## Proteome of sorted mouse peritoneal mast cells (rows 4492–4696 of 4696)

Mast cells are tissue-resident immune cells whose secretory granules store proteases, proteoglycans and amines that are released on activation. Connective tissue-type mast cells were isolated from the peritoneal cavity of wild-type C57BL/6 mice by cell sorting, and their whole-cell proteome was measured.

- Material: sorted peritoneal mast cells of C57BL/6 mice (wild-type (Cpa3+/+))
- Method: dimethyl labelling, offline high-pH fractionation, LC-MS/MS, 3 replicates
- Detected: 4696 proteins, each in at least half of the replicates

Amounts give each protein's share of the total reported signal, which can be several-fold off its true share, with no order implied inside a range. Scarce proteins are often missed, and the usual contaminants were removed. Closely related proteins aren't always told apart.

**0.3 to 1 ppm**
5031439G07Rik (Uncharacterized protein KIAA0930 homolog); Aacs (Acetoacetyl-CoA synthetase); Abcb11 (Bile salt export pump); Abl1 (Tyrosine-protein kinase ABL1); Acsf3 (Malonate--CoA ligase ACSF3, mitochondrial); Actr1b (Beta-centractin); Akap10 (A-kinase anchor protein 10, mitochondrial); Alkbh5 (RNA demethylase ALKBH5); Aplf (Aprataxin and PNK-like factor); Aplp2 (Amyloid beta precursor like protein 2); Aqp1 (Aquaporin-1); Arfip2 (Arfaptin-2); Arfrp1 (ADP-ribosylation factor-related protein 1); Arhgap26 (Rho GTPase-activating protein 26); Arl11 (ADP-ribosylation factor-like protein 11); Arrdc1 (Arrestin domain-containing protein 1); Atf7 (Cyclic AMP-dependent transcription factor ATF-7); Atp9b (Probable phospholipid-transporting ATPase IIB); Atxn7l3b (Ataxin-7-like protein 3B); Aven (Cell death regulator Aven); Avl9 (Late secretory pathway protein AVL9 homolog); Bicra (BRD4-interacting chromatin-remodeling complex-associated protein); Bin3 (Bridging integrator 3); C1galt1 (Glycoprotein-N-acetylgalactosamine 3-beta-galactosyltransferase 1); C2cd2l (Phospholipid transfer protein C2CD2L); Camkk2 (Calcium/calmodulin-dependent protein kinase kinase 2); Carhsp1 (Calcium-regulated heat stable protein 1); Casc3 (Protein CASC3); Casp7 (Caspase-7).
Ccdc186 (Coiled-coil domain-containing protein 186); Cd209b (CD209 antigen-like protein B); Cd3e (T-cell surface glycoprotein CD3 epsilon chain); Cdc123 (Translation initiation factor eIF2 assembly protein); Cdc26 (Anaphase-promoting complex subunit CDC26); Cdk12 (Cyclin-dependent kinase 12); Cdk5rap2 (CDK5 regulatory subunit-associated protein 2); Cdkal1 (Threonylcarbamoyladenosine tRNA methylthiotransferase); Cerk (Ceramide kinase); Ciapin1 (Anamorsin); Cnot4 (CCR4-NOT transcription complex subunit 4); Coa6 (Cytochrome c oxidase assembly factor 6 homolog); Cog6 (Conserved oligomeric Golgi complex subunit 6); Col6a3 (Collagen, type VI, alpha 3); Coq5 (2-methoxy-6-polyprenyl-1,4-benzoquinol methylase, mitochondrial); Cpne2 (Copine-2); Crebbp (Histone lysine acetyltransferase CREBBP); Ddx50 (ATP-dependent RNA helicase DDX50); Ddx52 (Probable ATP-dependent RNA helicase DDX52); Dennd1a (DENN domain-containing protein 1A); Dennd1b (DENN domain-containing protein 1B); Dgka (Diacylglycerol kinase alpha); Dipk1a (Divergent protein kinase domain 1A); Dph7 (Diphthine methyltransferase); Dtd2 (D-aminoacyl-tRNA deacylase 2); Dut (Deoxyuridine 5'-triphosphate nucleotidohydrolase); Eef1akmt1 (EEF1A lysine methyltransferase 1); Ercc3 (General transcription and DNA repair factor IIH helicase/translocase subunit XPB); Ezh1 (Histone-lysine N-methyltransferase EZH1).
Fabp3 (Fatty acid-binding protein, heart); Fars2 (Phenylalanine--tRNA ligase, mitochondrial); Fchsd2 (F-BAR and double SH3 domains protein 2); Fgg (Fibrinogen gamma chain); Fkbp11 (Peptidyl-prolyl cis-trans isomerase FKBP11); Fsaf1 (40S small subunit processome assembly factor 1); Glmn (Glomulin); Gne (Bifunctional UDP-N-acetylglucosamine 2-epimerase/N-acetylmannosamine kinase); Gpcpd1 (Glycerophosphocholine phosphodiesterase GPCPD1); Grap (GRB2-related adapter protein); Gtf2h1 (General transcription factor IIH subunit 1); Heatr6 (HEAT repeat-containing protein 6); Hgd (Homogentisate 1,2-dioxygenase); Hps6 (BLOC-2 complex member HPS6); Hpse (Heparanase); Igfbp7 (Insulin-like growth factor-binding protein 7); Ighg2b (Immunoglobulin heavy constant gamma 2B); Il6st (Interleukin-6 receptor subunit beta); Ints6 (Integrator complex subunit 6); Irf9 (Interferon regulatory factor 9); Itpkb (Kinase); Itprip (Inositol 1,4,5-trisphosphate receptor-interacting protein); Jmjd1c (Probable JmjC domain-containing histone demethylation protein 2C); Kdm2a (Lysine-specific demethylase 2A); Kmt2c (Histone-lysine N-methyltransferase 2C); Kmt5c (Histone-lysine N-methyltransferase KMT5C); Knop1 (Lysine-rich nucleolar protein 1); Llph (Protein LLP homolog); Lrch3 (DISP complex protein LRCH3).
Maip1 (m-AAA protease-interacting protein 1, mitochondrial); Med1 (Mediator of RNA polymerase II transcription subunit 1); Med25 (Mediator of RNA polymerase II transcription subunit 25); Mettl1 (tRNA (guanine-N(7)-)-methyltransferase); Mknk1 (MAP kinase-interacting serine/threonine-protein kinase 1); Mroh1 (Maestro heat-like repeat-containing protein family member 1); Myh3 (Myosin-3); Myl2 (Myosin regulatory light chain 2, ventricular/cardiac muscle isoform); Myl3 (Myosin light chain 3); Myom1 (Myomesin-1); N4bp2 (NEDD4-binding protein 2-like 2); Nelfe (Negative elongation factor E); Nfam1 (NFAT activation molecule 1); Nfatc2ip (NFATC2-interacting protein); Nfkbie (NF-kappa-B inhibitor epsilon); Nfrkb (Nuclear factor related to kappa-B-binding protein); Nfxl1 (Nuclear transcription factor, X-box binding-like 1); Nid1 (Nidogen-1); Nol12 (Nucleolar protein 12); Nr2c2 (Nuclear receptor subfamily 2 group C member 2); Nsa2 (Ribosome biogenesis protein NSA2 homolog); Nsrp1 (Nuclear speckle splicing regulatory protein 1); Ntan1 (Protein N-terminal asparagine amidohydrolase); Nxn (Nucleoredoxin); Ogg1 (N-glycosylase/DNA lyase); Otud7b/Otud7a (OTU domain-containing protein 7B); Pagr1a (PAXIP1-associated glutamate-rich protein 1A); Pc (Pyruvate carboxylase, mitochondrial); Pcm1 (Pericentriolar material 1 protein).
Pcyox1l (Prenylcysteine oxidase 1-like); Plod1 (Procollagen-lysine,2-oxoglutarate 5-dioxygenase 1); Pold4 (DNA polymerase delta subunit 4); Prcc (Papillary Renal Cell carcinoma (Translocation-associated)); Rbl2 (Retinoblastoma-like protein 2); Rbm4b/Rbm4 (RNA-binding protein 4B); Reln (Reelin); Rexo4 (RNA exonuclease 4); Ripor1 (Rho family-interacting cell polarization regulator 1); Rit1 (GTP-binding protein Rit1); Rmc1 (Regulator of MON1-CCZ1 complex); Rnf169 (E3 ubiquitin-protein ligase RNF169); Rnf214 (RING finger protein 214); Rpa3 (Replication protein A 14 kDa subunit); Rpap1 (RNA polymerase II-associated protein 1); Rpp38 (Ribonuclease P protein subunit p38); Rpp40 (Ribonuclease P protein subunit p40); Rubcn (Run domain Beclin-1-interacting and cysteine-rich domain-containing protein); Rufy2 (RUN and FYVE domain-containing protein 2); Rufy3 (Protein RUFY3); Scaf1 (Splicing factor, arginine/serine-rich 19); Scrn3 (Secernin-3); Shoc2 (Leucine-rich repeat protein SHOC-2); Siglec10 (Sialic acid-binding Ig-like lectin 10); Slc30a5 (Proton-coupled zinc antiporter SLC30A5); Smarcal1 (SWI/SNF-related matrix-associated actin-dependent regulator of chromatin subfamily A-like protein 1); Spen (Msx2-interacting protein); Spout1 (28S rRNA (uridine-N(3))-methyltransferase); Srek1 (Splicing regulatory glutamine/lysine-rich protein 1).
Srfbp1 (Serum response factor-binding protein 1); Srgn (Serglycin); St6gal1 (Beta-galactoside alpha-2,6-sialyltransferase 1); Stx18 (Syntaxin-18); Tada1 (Transcriptional adapter 1); Tgfb1 (Transforming growth factor beta-1 proprotein); Thap11 (THAP domain-containing protein 11); Tia1 (Cytotoxic granule associated RNA binding protein TIA1); Tlr2 (Toll-like receptor 2); Tmem126a (Transmembrane protein 126A); Tmem209 (Transmembrane protein 209); Tnrc6b (Trinucleotide repeat-containing gene 6B protein); Tor3a (Torsin-3A); Trim56 (E3 ubiquitin-protein ligase TRIM56); Trmt1 (tRNA (guanine(26)-N(2))-dimethyltransferase); Tsc22d2 (TSC22 domain family protein 2); Ttf1 (Transcription termination factor 1); Twsg1 (Twisted gastrulation protein homolog 1); Ube2o ((E3-independent) E2 ubiquitin-conjugating enzyme UBE2O); Uhrf2 (E3 ubiquitin-protein ligase UHRF2); Unc119 (Protein unc-119 homolog A); Utp4 (U3 small nucleolar RNA-associated protein 4 homolog); Vps4a (Vacuolar protein sorting-associated protein 4A); Wdr4 (tRNA (guanine-N(7)-)-methyltransferase non-catalytic subunit WDR4); Wfs1 (Wolframin); Xpc (DNA repair protein complementing XP-C cells homolog); Xpo6 (Exportin-6); Yju2 (Splicing factor YJU2); Zfand2b (AN1-type zinc finger protein 2B).
Zfp512b (Zinc finger protein 512B); Zgpat (Zinc finger CCCH-type with G patch domain-containing protein); Znf106 (Zinc finger protein 106).

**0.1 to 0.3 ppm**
Ankrd54 (Ankyrin repeat domain-containing protein 54); Card6 (Caspase recruitment domain family, member 6); Ccl6 (C-C motif chemokine 6); Cep41 (Centrosomal protein of 41 kDa); Dcaf5 (DDB1- and CUL4-associated factor 5); Fam241a (Uncharacterized protein FAM241A); Fgfr1 (Fibroblast growth factor receptor 1); Ino80 (Chromatin-remodeling ATPase INO80); Ltv1 (Protein LTV1 homolog); Nsmce2 (E3 SUMO-protein ligase NSE2); P18528 (Ig heavy chain V region 6.96); Ppip5k2 (Inositol hexakisphosphate and diphosphoinositol-pentakisphosphate kinase 2).
Ptpn22 (Tyrosine-protein phosphatase non-receptor type 22); Rabgap1l (Rab GTPase-activating protein 1-like); Recql5 (ATP-dependent DNA helicase Q5); Rin2 (Ras and Rab interactor 2); Rybp (RING1 and YY1-binding protein); S100a1 (Protein S100-A1); Sp4 (Transcription factor Sp4); Taf1 (Transcription initiation factor TFIID subunit 1); Tjp1 (Tight junction protein 1); Tjp2 (Tight junction protein 2); Tmcc3 (Transmembrane and coiled-coil domain protein 3); Wdr76 (WD repeat-containing protein 76).
Zbtb1 (Zinc finger and BTB domain-containing protein 1); Znf598 (E3 ubiquitin-protein ligase ZNF598).

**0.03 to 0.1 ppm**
Dennd1c (DENN domain-containing protein 1C); Tut1 (Speckle targeted PIP5K1A-regulated poly(A) polymerase).